# Escherichia coli thrP Threonine/serine transporter ThrP

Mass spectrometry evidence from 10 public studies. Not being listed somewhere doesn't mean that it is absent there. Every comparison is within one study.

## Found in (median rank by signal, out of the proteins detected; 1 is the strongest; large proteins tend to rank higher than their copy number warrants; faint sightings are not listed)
  cultured cells — rank 1100 of 2300 (4 studies, 740 to 1500)
  biofilm — rank 1700 of 2500 (1 study)

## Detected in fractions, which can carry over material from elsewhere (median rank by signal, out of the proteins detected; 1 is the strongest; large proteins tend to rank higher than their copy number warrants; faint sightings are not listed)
  cultured cells, protein aggregates — rank 370 of 2400 (1 study)
  cultured cells, membrane vesicles, gradient fraction 4 — rank 410 of 2000 (1 study)
  cultured cells, membrane vesicles, gradient fraction 3 — rank 400 of 1600 (1 study)
  cultured cells, membrane vesicles, gradient fraction 5 — rank 470 of 2000 (1 study)
  cultured cells, membrane vesicles, gradient fraction 6 — rank 570 of 2000 (1 study)

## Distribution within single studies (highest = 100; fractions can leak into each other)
  fractions of cultured cells: membrane vesicles, gradient fraction 4 100, membrane vesicles, gradient fraction 3 85, membrane vesicles, gradient fraction 5 77, membrane vesicles, gradient fraction 2 63, down to membrane vesicles 26

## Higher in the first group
  aerobic vs anaerobic growth, wild type [uropathogenic Escherichia coli CFT073 cells grown in MOPS glucose minimal medium]: 2.2-fold (n=3)
  relA spoT double mutant vs wild type [Escherichia coli MG1655 cultures grown to mid-log phase]: 7.1-fold (n=3)
  hfq deletion vs wild type [Escherichia coli K-12 MG1655 cells grown in Gutnick minimal medium and nitrogen-starved for 24 h]: 2.8-fold (n=3)
  5x rnpA49 amplification vs rnpA49 parent, both at 30 C [Escherichia coli K-12 MG1655 cultures]: 2.1-fold (n=2)
  5x rnpA49 amplification vs rnpA49 parent, both at 40 C [Escherichia coli K-12 MG1655 cultures]: 1.7-fold (n=2)

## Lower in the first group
  tolC ybjP double deletion vs wild type, exponential phase [Escherichia coli BW25113 cells grown in Mueller Hinton broth, exponential phase]: 18-fold (n=3)
  tolC ybjP double deletion vs wild type, stationary phase [Escherichia coli BW25113 cells grown in Mueller Hinton broth, stationary phase]: 6.5-fold (n=3)